**TG 18:3_31:0**

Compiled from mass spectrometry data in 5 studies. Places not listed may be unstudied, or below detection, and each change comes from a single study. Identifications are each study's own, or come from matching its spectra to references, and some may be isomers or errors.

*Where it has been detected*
  blood plasma (Homo sapiens)	3 studies
  blood serum (Homo sapiens)	1 study
  liver (Mus musculus)	1 study

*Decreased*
  chronic 10% CCl4 vs olive oil control [liver of adult male mice]: 2.3x (n=6)